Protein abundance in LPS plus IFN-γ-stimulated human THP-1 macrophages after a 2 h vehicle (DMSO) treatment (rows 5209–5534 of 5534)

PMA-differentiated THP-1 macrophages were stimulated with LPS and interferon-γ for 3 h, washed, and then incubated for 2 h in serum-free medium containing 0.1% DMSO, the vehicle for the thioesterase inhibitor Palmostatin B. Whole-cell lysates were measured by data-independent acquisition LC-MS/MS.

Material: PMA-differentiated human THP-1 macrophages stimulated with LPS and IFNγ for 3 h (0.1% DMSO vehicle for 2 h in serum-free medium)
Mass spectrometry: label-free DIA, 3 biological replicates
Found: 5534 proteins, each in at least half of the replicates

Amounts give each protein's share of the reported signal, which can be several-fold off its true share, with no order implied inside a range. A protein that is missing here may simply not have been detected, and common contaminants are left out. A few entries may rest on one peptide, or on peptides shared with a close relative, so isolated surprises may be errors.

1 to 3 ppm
gene,description
ACTR5,Actin-related protein 5
AKT3,RAC-gamma serine/threonine-protein kinase
AMFR,E3 ubiquitin-protein ligase AMFR
APC,Adenomatous polyposis coli protein
ARHGEF40,Rho guanine nucleotide exchange factor 40
ATP11C,Phospholipid-transporting ATPase IG
ATP6V1C2,V-type proton ATPase subunit C 2
ATP7A,Copper-transporting ATPase 1
BRD7,Bromodomain-containing protein 7
BRF1,Transcription factor IIIB 90 kDa subunit
C19orf47,Uncharacterized protein C19orf47
C2CD3,C2 domain-containing protein 3
C5orf24,UPF0461 protein C5orf24
C7orf25,UPF0415 protein C7orf25
C8orf82,UPF0598 protein C8orf82
CABIN1,Calcineurin-binding protein cabin-1
CAMSAP2,Calmodulin-regulated spectrin-associated protein 2
CARD6,Caspase recruitment domain-containing protein 6
CASKIN2,Caskin-2
CCDC51,Mitochondrial potassium channel
CCDC82,Coiled-coil domain-containing protein 82
CD48,CD48 antigen
CENPB,Major centromere autoantigen B
CENPI,Centromere protein I
CENPL,Centromere protein L
CENPS,Centromere protein S
CENPT,Centromere protein T
CEP63,Centrosomal protein of 63 kDa
CFAP36,Cilia- and flagella-associated protein 36
CGREF1,Cell growth regulator with EF hand domain protein 1
CIB1,Calcium and integrin-binding protein 1
COQ8B,"Atypical kinase COQ8B, mitochondrial"
CROT,Peroxisomal carnitine O-octanoyltransferase
CYP2S1,Cytochrome P450 2S1
DHRSX,Polyprenol dehydrogenase
DIS3L,DIS3-like exonuclease 1
DPP8,Dipeptidyl peptidase 8
DSN1,Kinetochore-associated protein DSN1 homolog
EEF1AKMT2,EEF1A lysine methyltransferase 2
ENTPD1,Ectonucleoside triphosphate diphosphohydrolase 1
ENTPD4,Ectonucleoside triphosphate diphosphohydrolase 4
FAHD2B,"Oxaloacetate tautomerase FAHD2B, mitochondrial"
FAM76A,Protein FAM76A
FLT3,Receptor-type tyrosine-protein kinase FLT3
FOXP4,Forkhead box protein P4
FURIN,Furin
G0S2,G0/G1 switch protein 2
GALNS,N-acetylgalactosamine-6-sulfatase
GAN,Gigaxonin
GMNN,Geminin
GOLGA1,Golgin subfamily A member 1
GPBP1L1,Vasculin-like protein 1
GPR180,Integral membrane protein GPR180
GPRIN3,G protein-regulated inducer of neurite outgrowth 3
HEATR5A,HEAT repeat-containing protein 5A
HEMK2,Methyltransferase HEMK2
HIVEP2,Transcription factor HIVEP2
INTS15,Integrator complex subunit 15
IQSEC1,IQ motif and SEC7 domain-containing protein 1
KAT6A,Histone acetyltransferase KAT6A
KDM2B,Lysine-specific demethylase 2B
KDM5A,Lysine-specific demethylase 5A
KIF20A,Kinesin-like protein KIF20A
KLF4,Krueppel-like factor 4
KSR1,Kinase suppressor of Ras 1
LIN37,Protein lin-37 homolog
LRRC41,Leucine-rich repeat-containing protein 41
LST1,Leukocyte-specific transcript 1 protein
MANEA,"Glycoprotein endo-alpha-1,2-mannosidase"
MAP1B,Microtubule-associated protein 1B
MAP3K1,Mitogen-activated protein kinase kinase kinase 1
MAP3K11,Mitogen-activated protein kinase kinase kinase 11
MARF1,Meiosis regulator and mRNA stability factor 1
MFN1,Mitofusin-1
MGST3,"Glutathione S-transferase 3, mitochondrial"
MSL1,Male-specific lethal 1 homolog
MTFR1,Mitochondrial fission regulator 1
MTMR1,Phosphatidylinositol-3-phosphate phosphatase MTMR1
MTMR3,"Phosphatidylinositol-3,5-bisphosphate 3-phosphatase MTMR3"
MTUS1,Microtubule-associated tumor suppressor 1
N4BP2,NEDD4-binding protein 2
NEPRO,Nucleolus and neural progenitor protein
NLRP3,"NACHT, LRR and PYD domains-containing protein 3"
PAFAH2,"Platelet-activating factor acetylhydrolase 2, cytoplasmic"
PHKA2,"Phosphorylase b kinase regulatory subunit alpha, liver isoform"
PHLPP1,PH domain leucine-rich repeat-containing protein phosphatase 1
PIGU,GPI-anchor transamidase component PIGU
PLCG1,"1-phosphatidylinositol 4,5-bisphosphate phosphodiesterase gamma-1"
PLD1,Phospholipase D1
PMF1,Polyamine-modulated factor 1
POLG2,DNA polymerase subunit gamma-2
POLRMT,"DNA-directed RNA polymerase, mitochondrial"
POMGNT1,"Protein O-linked-mannose beta-1,2-N-acetylglucosaminyltransferase 1"
PPIL2,RING-type E3 ubiquitin-protein ligase PPIL2
PPM1L,Protein phosphatase 1L
PPP3CB,Serine/threonine-protein phosphatase 2B catalytic subunit beta isoform
PRR14L,Protein PRR14L
QSER1,Glutamine and serine-rich protein 1
RAPH1,Ras-associated and pleckstrin homology domains-containing protein 1
RBBP9,Serine hydrolase RBBP9
RBM4B,RNA-binding protein 4B
RCAN1,Calcipressin-1
RCHY1,RING finger and CHY zinc finger domain-containing protein 1
RFXAP,Regulatory factor X-associated protein
RIOK3,Serine/threonine-protein kinase RIO3
RNF169,E3 ubiquitin-protein ligase RNF169
SASS6,Spindle assembly abnormal protein 6 homolog
SECISBP2,Selenocysteine insertion sequence-binding protein 2
SENP6,Sentrin-specific protease 6
SESTD1,SEC14 domain and spectrin repeat-containing protein 1
SFT2D3,Vesicle transport protein SFT2C
SFXN4,Sideroflexin-4
SH3RF1,E3 ubiquitin-protein ligase SH3RF1
SIN3B,Paired amphipathic helix protein Sin3b
SLC25A15,Mitochondrial ornithine transporter 1
SLC25A17,Peroxisomal membrane protein PMP34
SLC35B3,Adenosine 3'-phospho 5'-phosphosulfate transporter 2
SLC43A2,Large neutral amino acids transporter small subunit 4
SLC4A10,Sodium-driven chloride bicarbonate exchanger
SPATA20,Spermatogenesis-associated protein 20
ST3GAL4,"CMP-N-acetylneuraminate-beta-galactosamide-alpha-2,3-sialyltransferase 4"
STXBP1,Syntaxin-binding protein 1
SUPT4H1,Transcription elongation factor SPT4
SYTL4,Synaptotagmin-like protein 4
TAF1C,TATA box-binding protein-associated factor RNA polymerase I subunit C
TAX1BP1,Tax1-binding protein 1
TGFBRAP1,Transforming growth factor-beta receptor-associated protein 1
THAP12,52 kDa repressor of the inhibitor of the protein kinase
THG1L,Probable tRNA(His) guanylyltransferase
TK2,"Thymidine kinase 2, mitochondrial"
TMEM63B,Mechanosensitive cation channel TMEM63B
TOM1L2,TOM1-like protein 2
TRMT61B,"tRNA (adenine(58)-N(1))-methyltransferase, mitochondrial"
UBN1,Ubinuclein-1
UBTD2,Ubiquitin domain-containing protein 2
UBXN8,UBX domain-containing protein 8
UIMC1,BRCA1-A complex subunit RAP80
UMAD1,UBAP1-MVB12-associated (UMA)-domain containing protein 1
VCAN,Versican core protein
WDR6,tRNA (34-2'-O)-methyltransferase regulator WDR6
WLS,Protein wntless homolog
YAF2,YY1-associated factor 2
ZMYM2,Zinc finger MYM-type protein 2
ZNF131,Zinc finger protein 131
ZNF274,Neurotrophin receptor-interacting factor homolog
ZNF280C,Zinc finger protein 280C

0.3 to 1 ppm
gene_name,protein_name
ADCK5,Uncharacterized aarF domain-containing protein kinase 5
ADGRA2,Adhesion G protein-coupled receptor A2
AGGF1,Angiogenic factor with G patch and FHA domains 1
AGRN,Agrin
ALG14,UDP-N-acetylglucosamine transferase subunit ALG14
ANKRD49,Ankyrin repeat domain-containing protein 49
ATG2A,Autophagy-related protein 2 homolog A
ATG4C,Cysteine protease ATG4C
ATR,Serine/threonine-protein kinase ATR
ATXN7L3,Ataxin-7-like protein 3
BCAR3,Breast cancer anti-estrogen resistance protein 3
BICRAL,BRD4-interacting chromatin-remodeling complex-associated protein-like
BMI1,Polycomb complex protein BMI-1
BTD,Biotinidase
C18orf21,UPF0711 protein C18orf21
CALCOCO1,Calcium-binding and coiled-coil domain-containing protein 1
CAMSAP3,Calmodulin-regulated spectrin-associated protein 3
CCNT2,Cyclin-T2
CDC25C,M-phase inducer phosphatase 3
CEP135,Centrosomal protein of 135 kDa
CFLAR,CASP8 and FADD-like apoptosis regulator
CHD7,Chromodomain-helicase-DNA-binding protein 7
CHFR,E3 ubiquitin-protein ligase CHFR
CINP,Cyclin-dependent kinase 2-interacting protein
COP1,E3 ubiquitin-protein ligase COP1
CRADD,Death domain-containing protein CRADD
CTIF,CBP80/20-dependent translation initiation factor
CTNNA2,Catenin alpha-2
CUL7,Cullin-7
DCP1B,mRNA-decapping enzyme 1B
DDX12P/DDX11L8,Putative ATP-dependent DNA helicase DDX12
DGCR8,Microprocessor complex subunit DGCR8
DGKQ,Diacylglycerol kinase theta
DYNLT3,Dynein light chain Tctex-type 3
ELP2,Elongator complex protein 2
ERCC6L,DNA excision repair protein ERCC-6-like
ERICH1,Glutamate-rich protein 1
EVI5L,EVI5-like protein
EXTL3,Exostosin-like 3
FAM83D,Protein FAM83D
FAS,Tumor necrosis factor receptor superfamily member 6
FBXL20,F-box/LRR-repeat protein 20
FCHSD2,F-BAR and double SH3 domains protein 2
FLCN,Folliculin
FNBP1L,Formin-binding protein 1-like
GOLGA8O/GOLGA8N/GOLGA8Q,Golgin subfamily A member 8O
GON4L,GON-4-like protein
GRPEL2,"GrpE protein homolog 2, mitochondrial"
GZF1,GDNF-inducible zinc finger protein 1
HDAC5,Histone deacetylase 5
HPS1,BLOC-3 complex member HPS1
HPS6,BLOC-2 complex member HPS6
ITPR3,"Inositol 1,4,5-trisphosphate-gated calcium channel ITPR3"
JMY,Junction-mediating and -regulatory protein
KANSL1,KAT8 regulatory NSL complex subunit 1
KDM6A,Lysine-specific demethylase 6A
KIF21A,Kinesin-like protein KIF21A
KMT2C,Histone-lysine N-methyltransferase 2C
KMT2D,Histone-lysine N-methyltransferase 2D
LIAT1,Protein LIAT1
MARCHF7,E3 ubiquitin-protein ligase MARCHF7
MED13,Mediator of RNA polymerase II transcription subunit 13
Mgu,Uroporphyrinogen-III synthase
MICAL3,[F-actin]-monooxygenase MICAL3
MIEN1,Migration and invasion enhancer 1
MIS18BP1,Mis18-binding protein 1
MT-ND4,NADH-ubiquinone oxidoreductase chain 4
MTFMT,"Methionyl-tRNA formyltransferase, mitochondrial"
NCOA4,Nuclear receptor coactivator 4
NDST1,Bifunctional heparan sulfate N-deacetylase/N-sulfotransferase 1
NEK1,Serine/threonine-protein kinase Nek1
NIN,Ninein
NMT2,Glycylpeptide N-tetradecanoyltransferase 2
NR2C2,Nuclear receptor subfamily 2 group C member 2
OFD1,Centriole and centriolar satellite protein OFD1
ORAI1,Calcium release-activated calcium channel protein 1
PAPOLG,Poly(A) polymerase gamma
PGS1,"CDP-diacylglycerol--glycerol-3-phosphate 3-phosphatidyltransferase, mitochondrial"
PIPOX,Peroxisomal sarcosine oxidase
PITPNM1,Membrane-associated phosphatidylinositol transfer protein 1
PLS3,Plastin-3
PLXNA1,Plexin-A1
PPP1R15B,Protein phosphatase 1 regulatory subunit 15B
PRR14,Proline-rich protein 14
PTPMT1,Phosphatidylglycerophosphatase and protein-tyrosine phosphatase 1
PTPRG,Receptor-type tyrosine-protein phosphatase gamma
RABEPK,Rab9 effector protein with kelch motifs
RALGAPA1,Ral GTPase-activating protein subunit alpha-1
RBL2,Retinoblastoma-like protein 2
RESF1,Retroelement silencing factor 1
RGPD1/RGPD2,RANBP2-like and GRIP domain-containing protein 1
RGS3,Regulator of G-protein signaling 3
RIN1,Ras and Rab interactor 1
RRP36,Ribosomal RNA processing protein 36 homolog
SCRN2,Secernin-2
SCYL3,Protein-associating with the carboxyl-terminal domain of ezrin
SDCCAG8,Serologically defined colon cancer antigen 8
SENP8,Sentrin-specific protease 8
SEPTIN3,Neuronal-specific septin-3
SETMAR,Histone-lysine N-methyltransferase SETMAR
SHPRH,E3 ubiquitin-protein ligase SHPRH
SIGLEC1,Sialoadhesin
SLC15A3,Solute carrier family 15 member 3
SLC1A3,Excitatory amino acid transporter 1
SLC39A6,Zinc transporter ZIP6
SMTN,Smoothelin
SMURF2,E3 ubiquitin-protein ligase SMURF2
SNAP47,Synaptosomal-associated protein 47
SNX29,Sorting nexin-29
SP140L,Nuclear body protein SP140-like protein
SPIRE1,Protein spire homolog 1
TANC1,Protein TANC1
TEC,Tyrosine-protein kinase Tec
THEM4,Acyl-coenzyme A thioesterase THEM4
TLR1,Toll-like receptor 1
TOP3B,DNA topoisomerase 3-beta-1
TPST1,Protein-tyrosine sulfotransferase 1
TREM2,Triggering receptor expressed on myeloid cells 2
TRIM5,Tripartite motif-containing protein 5
TRPC4AP,Short transient receptor potential channel 4-associated protein
TRPT1,tRNA 2'-phosphotransferase 1
TRUB1,Pseudouridylate synthase TRUB1
TRUB2,"Pseudouridylate synthase TRUB2, mitochondrial"
TXNDC15,Thioredoxin domain-containing protein 15
USP18,Ubl carboxyl-terminal hydrolase 18
USP20,Ubiquitin carboxyl-terminal hydrolase 20
VASH1,Tubulinyl-Tyr carboxypeptidase 1
WDR83,WD repeat domain-containing protein 83
ZBTB11,Zinc finger and BTB domain-containing protein 11
ZBTB14,Zinc finger and BTB domain-containing protein 14
ZBTB17,Zinc finger and BTB domain-containing protein 17
ZBTB33,Transcriptional regulator Kaiso
ZC3H8,Zinc finger CCCH domain-containing protein 8
ZCCHC2,Zinc finger CCHC domain-containing protein 2
ZNF316,Zinc finger protein 316
ZNF646,Zinc finger protein 646

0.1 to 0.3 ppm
gene,name
ARFGEF3,Brefeldin A-inhibited guanine nucleotide-exchange protein 3
ARL6,ADP-ribosylation factor-like protein 6
BCL6,B-cell lymphoma 6 protein
CAB39L,Calcium-binding protein 39-like
CCDC61,Centrosomal protein CCDC61
CDCA7L,Cell division cycle-associated 7-like protein
CEP97,Centrosomal protein of 97 kDa
CIR1,Corepressor interacting with RBPJ 1
EIF4EBP2,Eukaryotic translation initiation factor 4E-binding protein 2
EPC1,Enhancer of polycomb homolog 1
FHIP2B,FHF complex subunit HOOK-interacting protein 2B
MED21,Mediator of RNA polymerase II transcription subunit 21
MEGF8,Multiple epidermal growth factor-like domains protein 8
MND1,Meiotic nuclear division protein 1 homolog
MTG2,Mitochondrial ribosome-associated GTPase 2
MTRF1L,"Peptide chain release factor 1-like, mitochondrial"
PBX3,Pre-B-cell leukemia transcription factor 3
PHF20L1,PHD finger protein 20-like protein 1
PIBF1,Progesterone-induced-blocking factor 1
PKD2,Polycystin-2
PPM1H,Protein phosphatase 1H
RNASEH1,Ribonuclease H1
SLC23A2,Solute carrier family 23 member 2
SLC26A6,Solute carrier family 26 member 6
SMCR8,Guanine nucleotide exchange protein SMCR8
SNRK,SNF-related serine/threonine-protein kinase
SP9,Transcription factor Sp9
STK17A,Serine/threonine-protein kinase 17A
SUPT20H,Transcription factor SPT20 homolog
TAPBPL,Tapasin-related protein
TSEN54,tRNA-splicing endonuclease subunit Sen54
TTC28,Tetratricopeptide repeat protein 28
TUT4,Terminal uridylyltransferase 4
WDFY3,WD repeat and FYVE domain-containing protein 3
ZNF16,Zinc finger protein 16
ZNF292,Zinc finger protein 292
ZNF697,Zinc finger protein 697

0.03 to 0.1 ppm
symbol,protein_name
DERL3,Derlin-3
DUSP11,RNA/RNP complex-1-interacting phosphatase
KANSL2,KAT8 regulatory NSL complex subunit 2
KIF18B,Kinesin-like protein KIF18B
PRR16,Protein Largen
SLX4IP,Protein SLX4IP
SRSF8,Serine/arginine-rich splicing factor 8